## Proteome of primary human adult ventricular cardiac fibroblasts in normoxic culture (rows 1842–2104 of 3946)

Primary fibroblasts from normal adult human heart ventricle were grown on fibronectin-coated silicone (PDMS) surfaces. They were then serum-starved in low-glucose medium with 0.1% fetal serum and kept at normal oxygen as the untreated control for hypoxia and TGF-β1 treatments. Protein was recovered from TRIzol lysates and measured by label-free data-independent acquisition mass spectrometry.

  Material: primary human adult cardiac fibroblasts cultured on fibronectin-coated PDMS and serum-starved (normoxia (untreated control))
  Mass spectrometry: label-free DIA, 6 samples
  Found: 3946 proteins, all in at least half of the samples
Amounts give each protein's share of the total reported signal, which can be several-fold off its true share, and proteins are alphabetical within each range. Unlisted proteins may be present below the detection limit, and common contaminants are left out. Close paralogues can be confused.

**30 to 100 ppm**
Gene	Description
AACS	Acetoacetyl-CoA synthetase
AAK1	AP2-associated protein kinase 1
ABHD10	Palmitoyl-protein thioesterase ABHD10, mitochondrial
ACAP2	Arf-GAP with coiled-coil, ANK repeat and PH domain-containing protein 2
ACIN1	Apoptotic chromatin condensation inducer in the nucleus
ACOT8	Acyl-coenzyme A thioesterase 8
ACOX1	Peroxisomal acyl-coenzyme A oxidase 1
ACTBL2	Beta-actin-like protein 2
ACTL6A	Actin-like protein 6A
ACY1	Aminoacylase-1
ACYP2	Acylphosphatase-2
ADAR	Double-stranded RNA-specific adenosine deaminase
ADPRS	ADP-ribosylhydrolase ARH3
ADSL	Adenylosuccinate lyase
AFG3L2	Mitochondrial inner membrane m-AAA protease component AFG3L2
AGPS	Alkyldihydroxyacetonephosphate synthase, peroxisomal
AHCYL1	S-adenosylhomocysteine hydrolase-like protein 1
AKR1B10	Aldo-keto reductase family 1 member B10
ALDH1A1	Aldehyde dehydrogenase 1A1
ALDH1A2/ALDH1A1/ALDH2/…	Retinal dehydrogenase 2
ALDH4A1	Delta-1-pyrroline-5-carboxylate dehydrogenase, mitochondrial
ALG2	Alpha-1,3/1,6-mannosyltransferase ALG2
AMPD2	AMP deaminase 2
ANO10	Anoctamin-10
AP3D1	AP-3 complex subunit delta-1
APLP2	Amyloid beta precursor like protein 2
APOBEC3C	DNA dC->dU-editing enzyme APOBEC-3C
ARFGAP3	ADP-ribosylation factor GTPase-activating protein 3
ARFIP1	Arfaptin-1
ARG1	Arginase-1
ARHGEF1	Rho guanine nucleotide exchange factor 1
ARHGEF2	Rho guanine nucleotide exchange factor 2
ATL2	Atlastin-2
ATXN10	Ataxin-10
ATXN2L	Ataxin-2-like protein
BCAT2	Branched-chain-amino-acid aminotransferase, mitochondrial
BIN1	Myc box-dependent-interacting protein 1
BZW2	eIF5-mimic protein 1
C11orf54	Ester hydrolase C11orf54
CAB39L	Calcium-binding protein 39-like
CCAR2	Cell cycle and apoptosis regulator protein 2
CCDC22	Coiled-coil domain-containing protein 22
CCDC93	Coiled-coil domain-containing protein 93
CDC42BPB	Serine/threonine-protein kinase MRCK beta
CDC42EP1	Cdc42 effector protein 1
CDIPT	CDP-diacylglycerol--inositol 3-phosphatidyltransferase
CERS2	Ceramide synthase 2
CHMP2B	Charged multivesicular body protein 2b
CHMP5	Charged multivesicular body protein 5
CHP1	Calcineurin B homologous protein 1
CNPY2	Protein canopy homolog 2
CNRIP1	CB1 cannabinoid receptor-interacting protein 1
COMMD2	COMM domain-containing protein 2
COX5B	Cytochrome c oxidase subunit 5B, mitochondrial
CPPED1	Serine/threonine-protein phosphatase CPPED1
CUL3	Cullin-3
CYBC1	Cytochrome b-245 chaperone 1
CYRIB	CYFIP-related Rac1 interactor B
DEGS1	Sphingolipid delta(4)-desaturase DES1
DGKA	Diacylglycerol kinase alpha
DHRS7B	Dehydrogenase/reductase SDR family member 7B
DLAT	Dihydrolipoyllysine-residue acetyltransferase component of pyruvate dehydrogenase complex, mitochondrial
DMD	Dystrophin
DOK1	Docking protein 1
DRG2	Developmentally-regulated GTP-binding protein 2
ECI1	Enoyl-CoA delta isomerase 1, mitochondrial
ECI2	Enoyl-CoA delta isomerase 2
EIF2A	Eukaryotic translation initiation factor 2A
EIF2B1	Translation initiation factor eIF2B subunit alpha
EIF2B2	Translation initiation factor eIF2B subunit beta
EIF2B4	Translation initiation factor eIF2B subunit delta
EIF3K	Eukaryotic translation initiation factor 3 subunit K
EIF4G3	Eukaryotic translation initiation factor 4 gamma 3
ELMOD2	ELMO domain-containing protein 2
ELOC	Elongin-C
EML2	Echinoderm microtubule-associated protein-like 2
ENDOD1	Endonuclease domain-containing 1 protein
ENOPH1	Enolase-phosphatase E1
EPS15	Epidermal growth factor receptor substrate 15
EPS15L1	Epidermal growth factor receptor substrate 15-like 1
ERAP1	Endoplasmic reticulum aminopeptidase 1
ERGIC3	Endoplasmic reticulum-Golgi intermediate compartment protein 3
ETFDH	Electron transfer flavoprotein-ubiquinone oxidoreductase, mitochondrial
EVL	Ena/VASP-like protein
EXOC4	Exocyst complex component 4
EXOC7	Exocyst complex component 7
FADS2	Acyl-CoA 6-desaturase
FECH	Ferrochelatase, mitochondrial
FKBP15	FK506-binding protein 15
FKBP8	Peptidyl-prolyl cis-trans isomerase FKBP8
GET4	Golgi to ER traffic protein 4 homolog
GLTP	Glycolipid transfer protein
GMPS	GMP synthase [glutamine-hydrolyzing]
GNAI1	Guanine nucleotide-binding protein G(i) subunit alpha-1
GNB4	Guanine nucleotide-binding protein subunit beta-4
GRPEL1	GrpE protein homolog 1, mitochondrial
HCCS	Holocytochrome c-type synthase
HS1BP3	HCLS1-binding protein 3
HSPA12A	Heat shock 70 kDa protein 12A
HSPA4L	Heat shock 70 kDa protein 4L
HTATIP2	Protein HTATIP2
HYI	Putative hydroxypyruvate isomerase
IARS2	Isoleucine--tRNA ligase, mitochondrial
IDH3B	Isocitrate dehydrogenase [NAD] subunit beta, mitochondrial
IFI35	Interferon-induced 35 kDa protein
IGBP1	Immunoglobulin-binding protein 1
IGF2R	Cation-independent mannose-6-phosphate receptor
ITGA1	Integrin alpha-1
KDELR3	ER lumen protein-retaining receptor 3
LANCL2	LanC-like protein 2
LCMT1	Leucine carboxyl methyltransferase 1
LDLRAP1	Low density lipoprotein receptor adapter protein 1
LIN7C	Protein lin-7 homolog C
LMF2	Lipase maturation factor 2
LONP1	Lon protease homolog, mitochondrial
LRP10	Low-density lipoprotein receptor-related protein 10
LRRFIP1	Leucine-rich repeat flightless-interacting protein 1
LXN	Latexin
LYPLA1	Acyl-protein thioesterase 1
LYPLA2	Acyl-protein thioesterase 2
MAP2K3	Dual specificity mitogen-activated protein kinase kinase 3
MAP7D1	MAP7 domain-containing protein 1
MAPRE2	Microtubule-associated protein RP/EB family member 2
MCU	Calcium uniporter protein, mitochondrial
MEAK7	MTOR-associated protein MEAK7
MEMO1	Protein MEMO1
METAP1	Methionine aminopeptidase 1
MGAT1	Alpha-1,3-mannosyl-glycoprotein 2-beta-N-acetylglucosaminyltransferase
MOB2	MOB kinase activator 2
MPI	Mannose-6-phosphate isomerase
MRE11	Double-strand break repair protein MRE11
MRPL21	Large ribosomal subunit protein bL21m
MRPL4	Large ribosomal subunit protein uL4m
MRPL58	Large ribosomal subunit protein mL62
MXRA7	Matrix-remodeling-associated protein 7
MYL3	Myosin light chain 3
MYL4	Myosin light chain 4
MYL6B	Myosin light chain 6B
NAPG	Gamma-soluble NSF attachment protein
NASP	Nuclear autoantigenic sperm protein
NCOA7	Nuclear receptor coactivator 7
NDUFA12	NADH dehydrogenase [ubiquinone] 1 alpha subcomplex subunit 12
NDUFA7	NADH dehydrogenase [ubiquinone] 1 alpha subcomplex subunit 7
NDUFB8	NADH dehydrogenase [ubiquinone] 1 beta subcomplex subunit 8, mitochondrial
NDUFS5	NADH dehydrogenase [ubiquinone] iron-sulfur protein 5
NDUFS6	NADH dehydrogenase [ubiquinone] iron-sulfur protein 6, mitochondrial
NDUFV1	NADH dehydrogenase [ubiquinone] flavoprotein 1, mitochondrial
NECTIN2	Nectin-2
NEU1	Sialidase-1
NHLRC2	NHL repeat-containing protein 2
NHP2	H/ACA ribonucleoprotein complex subunit 2
NIPSNAP2	Protein NipSnap homolog 2
NNT	NAD(P) transhydrogenase, mitochondrial
NQO2	Ribosyldihydronicotinamide dehydrogenase [quinone]
NSUN2	RNA cytosine C(5)-methyltransferase NSUN2
NT5C	5'(3')-deoxyribonucleotidase, cytosolic type
NTMT1	N-terminal Xaa-Pro-Lys N-methyltransferase 1
NUCB1	Nucleobindin-1
NUP62	Nuclear pore glycoprotein p62
PACS1	Phosphofurin acidic cluster sorting protein 1
PARP1	Poly [ADP-ribose] polymerase 1
PCK2	Phosphoenolpyruvate carboxykinase [GTP], mitochondrial
PCMTD1	Protein-L-isoaspartate O-methyltransferase domain-containing protein 1
PDLIM4	PDZ and LIM domain protein 4
PHF5A	PHD finger-like domain-containing protein 5A
PHLDB1	Pleckstrin homology-like domain family B member 1
PLA2G15	Lysosomal phospholipase A and acyltransferase
PLAA	Phospholipase A-2-activating protein
PLEKHO2	Pleckstrin homology domain-containing family O member 2
PNMA2	Paraneoplastic antigen Ma2
POLR1C	DNA-directed RNA polymerases I and III subunit RPAC1
POLR2C	DNA-directed RNA polymerase II subunit RPB3
PPFIBP1	Liprin-beta-1
PPID	Peptidyl-prolyl cis-trans isomerase D
PPIF	Peptidyl-prolyl cis-trans isomerase F, mitochondrial
PPP3CC	Serine/threonine-protein phosphatase 2B catalytic subunit gamma isoform
PPP3R1	Calcineurin subunit B type 1
PPP6C	Serine/threonine-protein phosphatase 6 catalytic subunit
PRKRA	Interferon-inducible double-stranded RNA-dependent protein kinase activator A
PRPSAP2	Phosphoribosyl pyrophosphate synthase-associated protein 2
PTGES2	Prostaglandin E synthase 2
PTGFRN	Prostaglandin F2 receptor negative regulator
PTK2	Focal adhesion kinase 1
PYM1	Partner of Y14 and mago
Q6ZSR9	Uncharacterized protein FLJ45252
RAB8A	Ras-related protein Rab-8A
RABGGTA	Geranylgeranyl transferase type-2 subunit alpha
RAP1A	Ras-related protein Rap-1A
RBFOX2	RNA binding protein fox-1 homolog 2
RBMS1	RNA-binding motif, single-stranded-interacting protein 1
RCN2	Reticulocalbin-2
RHEB	GTP-binding protein Rheb
RMDN1	Regulator of microtubule dynamics protein 1
RP2	Protein XRP2
RPA2	Replication protein A 32 kDa subunit
RRAGC	Ras-related GTP-binding protein C
SAP18	Histone deacetylase complex subunit SAP18
SAR1A	Small COPII coat GTPase SAR1A
SCO1	Protein SCO1 homolog, mitochondrial
SCPEP1	Retinoid-inducible serine carboxypeptidase
SCYL1	N-terminal kinase-like protein
SDF2L1	Stromal cell-derived factor 2-like protein 1
SDSL	Serine dehydratase-like
SEMA7A	Semaphorin-7A
SEPTIN10	Septin-10
SEPTIN4	Septin-4
SEPTIN8	Septin-8
SERPINB8	Serpin B8
SF3A1	Splicing factor 3A subunit 1
SF3A3	Splicing factor 3A subunit 3
SF3B1	Splicing factor 3B subunit 1
SF3B3	Splicing factor 3B subunit 3
SHOC2	Leucine-rich repeat protein SHOC-2
SIL1	Nucleotide exchange factor SIL1
SLC16A1	Monocarboxylate transporter 1
SLC25A46	Mitochondrial outer membrane protein SLC25A46
SNAP29	Synaptosomal-associated protein 29
SNRNP40	U5 small nuclear ribonucleoprotein 40 kDa protein
SNRPC	U1 small nuclear ribonucleoprotein C
SNX27	Sorting nexin-27
SNX4	Sorting nexin-4
SORD	Sorbitol dehydrogenase
SRP19	Signal recognition particle 19 kDa protein
SRRT	Serrate RNA effector molecule homolog
STK38	Serine/threonine-protein kinase 38
STUB1	E3 ubiquitin-protein ligase CHIP
SUCLG2	Succinate--CoA ligase [GDP-forming] subunit beta, mitochondrial
SUSD2	Sushi domain-containing protein 2
TEX264	Testis-expressed protein 264
TFPI	Tissue factor pathway inhibitor
THBS2	Thrombospondin-2
TIAL1	Nucleolysin TIAR
TMBIM1	Protein lifeguard 3
TMED4	Transmembrane emp24 domain-containing protein 4
TMEM165	Putative divalent cation/proton antiporter TMEM165
TMEM30A	Cell cycle control protein 50A
TMX2	Thioredoxin-related transmembrane protein 2
TMX4	Thioredoxin-related transmembrane protein 4
TOR1B	Torsin-1B
TRIM25	E3 ubiquitin/ISG15 ligase TRIM25
TSNAX	Translin-associated protein X
TST	Thiosulfate sulfurtransferase
TXLNA	Alpha-taxilin
TXNDC9	Thioredoxin domain-containing protein 9
UBA3	NEDD8-activating enzyme E1 catalytic subunit
UBL5	Ubiquitin-like protein 5
UBLCP1	Ubiquitin-like domain-containing CTD phosphatase 1
UBXN4	UBX domain-containing protein 4
UQCR10	Cytochrome b-c1 complex subunit 9
UQCRB	Cytochrome b-c1 complex subunit 7
UQCRQ	Cytochrome b-c1 complex subunit 8
VARS1	Valine--tRNA ligase
VKORC1	Vitamin K epoxide reductase complex subunit 1
VKORC1L1	Vitamin K epoxide reductase complex subunit 1-like protein 1
VTI1B	Vesicle transport through interaction with t-SNAREs homolog 1B
WASF2	Actin-binding protein WASF2
WASH3P/WASH2P	Putative WAS protein family homolog 3
WASH6P	WAS protein family homolog 6
WIPI2	WD repeat domain phosphoinositide-interacting protein 2
XPO1	Exportin-1
YAP1	Transcriptional coactivator YAP1
ZC3HAV1	Zinc finger CCCH-type antiviral protein 1
ZW10	Centromere/kinetochore protein zw10 homolog